Title: Equus caballus Actin, cytoplasmic 1 (ACTB)

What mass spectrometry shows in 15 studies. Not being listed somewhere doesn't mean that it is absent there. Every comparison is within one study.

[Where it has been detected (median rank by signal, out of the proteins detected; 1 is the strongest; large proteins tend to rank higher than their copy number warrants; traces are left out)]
- conceptus	rank 1 of 730 (1 study)
- dental pulp	rank 3 of 880 (1 study)
- uterine fluid	rank 2 of 360 (1 study)
- endometrium	rank 7 of 2000 (1 study)
- common digital extensor tendon	rank 12 of 3800 (1 study)
- superficial digital flexor tendon	rank 17 of 4600 (1 study)
- deep digital flexor tendon	rank 17 of 3900 (1 study)
- yolk sac fluid	rank 8 of 660 (1 study)
- articular cartilage	rank 36 of 3000 (1 study)
- synovial fluid	rank 18 of 420 (2 studies, 9 to 27)
- myofibroblasts	rank 66 of 3200 (1 study)
- blood plasma	rank 35 of 91 (1 study)
- blood serum	rank 43 of 110 (1 study)
- gluteal muscle	rank 180 of 310 (1 study)
- left atrium	rank 690 of 3800 (2 studies, 70 to 1300)
- right atrium	rank 740 of 3900 (2 studies, 100 to 1400)
- left ventricle	rank 730 of 3600 (2 studies, 180 to 1300)
- right ventricle	rank 1600 of 4600 (1 study)

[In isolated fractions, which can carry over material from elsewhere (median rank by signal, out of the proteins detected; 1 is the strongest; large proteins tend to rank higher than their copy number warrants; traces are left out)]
- synovial fluid, depleted of abundant proteins	rank 8 of 280 (1 study)
- superficial digital flexor tendon, interfascicular matrix	rank 22 of 370 (1 study)
- superficial digital flexor tendon, fascicles	rank 22 of 230 (1 study)
- myofibroblasts, culture medium	rank 52 of 610 (1 study)
- blood plasma, depleted of abundant proteins	rank 70 of 930 (1 study)
- endometrial mesenchymal stem cells, culture medium	rank 39 of 230 (1 study)
- co-culture, culture medium	rank 92 of 600 (1 study)